== PG 16:0_18:2 ==

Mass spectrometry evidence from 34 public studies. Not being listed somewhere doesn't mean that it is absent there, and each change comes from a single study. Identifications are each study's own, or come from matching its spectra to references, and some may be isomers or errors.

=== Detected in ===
- liver (Mus musculus)	7 studies
- heart (Mus musculus)	3 studies
- left ventricle (Homo sapiens)	2 studies
- ear skin (Mus musculus)	2 studies
- feces (Mus musculus)	2 studies
- right ventricle (Rattus norvegicus)	2 studies
- edible part (Allium cepa)	1 study
- bulb (Allium sativum)	1 study
- aerial parts (Arabidopsis thaliana)	1 study
- shoot (Arabidopsis thaliana)	1 study
- edible part (Beta vulgaris)	1 study
- edible part (Capsicum annuum)	1 study
- edible part (Cicer arietinum)	1 study
- skeletal muscle (Danio rerio)	1 study
- edible part (Daucus carota)	1 study
- head (Drosophila melanogaster)	1 study
- edible part (Fragaria x ananassa)	1 study
- fruit (Fragaria x ananassa)	1 study
- edible part (Glycine max)	1 study
- tongue (Homo sapiens)	1 study
- liver (Homo sapiens)	1 study
- stool (Homo sapiens)	1 study
- edible part (Lactuca sativa)	1 study
- leaf (Lactuca sativa)	1 study
- edible part (Malus domestica)	1 study
- fruit (Malus domestica)	1 study
- adrenal gland (Mus musculus)	1 study
- brown adipose tissue (Mus musculus)	1 study
- eye (Mus musculus)	1 study
- kidney (Mus musculus)	1 study
- skeletal muscle (Mus musculus)	1 study
- small intestine (Mus musculus)	1 study
- testis (Mus musculus)	1 study
- white adipose tissue (Mus musculus)	1 study
- lung airways (Mus musculus)	1 study
- lung (Mus musculus)	1 study
- lung (Mus musculus with Mycobacterium tuberculosis)	1 study
- inguinal adipose tissue (Mus musculus)	1 study
- perigonadal adipose tissue (Mus musculus)	1 study
- liver tumor (Mus musculus)	1 study
- bronchoalveolar lavage fluid (Mus musculus)	1 study
- gastrocnemius muscle (Mus musculus)	1 study
- bone marrow-derived macrophages (Mus musculus)	1 study
- cultured cells (Mycoplasma mycoides)	1 study
- spleen (Myotis lucifugus)	1 study
- spleen (Myotis lucifugus with Pseudogymnoascus destructans)	1 study
- white adipose tissue (Myotis lucifugus)	1 study
- edible part (Ocimum basilicum)	1 study
- leaf (Ocimum basilicum)	1 study
- aerial parts (Oryza sativa)	1 study
- edible part (Phaseolus vulgaris)	1 study
- edible part (Prunus persica)	1 study
- edible part (Pyrus communis)	1 study
- gastrocnemius muscle (Rattus norvegicus)	1 study
- heart (Rattus norvegicus)	1 study
- lung (Rattus norvegicus)	1 study
- liver (Rattus norvegicus)	1 study
- brown adipose tissue (Rattus norvegicus)	1 study
- edible part (Solanum lycopersicum)	1 study
- fruit (Solanum lycopersicum)	1 study
- aerial parts (Solanum melongena)	1 study
- edible part (Spinacia oleracea)	1 study
- edible part (Zea mays)	1 study

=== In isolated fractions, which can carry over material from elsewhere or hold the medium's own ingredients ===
- heart, mitochondria (Mus musculus)	1 study
- skeletal muscle, mitochondria (Mus musculus)	1 study

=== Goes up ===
- low-fiber purified diet vs chow, both with anti-PD-1, in serum of female C57BL/6J mice bearing subcutaneous tumors: 7.6x (n=8)
- SC144 vs vehicle, both in monocrotaline rats, in right ventricular free wall of adult male rats: 1.9x (n=10)
- Fads2 knockout vs wild type, in skeletal muscle of 8-10 week old male C57BL/6J mice: 1.5x (n=3)
- Fads2 knockout vs wild type, in testis of 8-10 week old male C57BL/6J mice: 4x (n=3)

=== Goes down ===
- KPC tumor-bearing vs saline control, aged mice, in gastrocnemius muscle of aged (78-week-old) male mice: 2x (n=5)
- KPC tumor-bearing vs saline control, young mice, in gastrocnemius muscle of young (8-week-old) male mice: 2.2x (n=5)
- chronic 10% CCl4 vs olive oil control, in liver of adult male mice: 2.5x (n=6)
- carboplatin-resistant vs parental, in human OVCAR-5 cells: 2.3x (n=3)
- monocrotaline with vehicle vs control, in right ventricular free wall of adult male rats: 2.6x (n=10)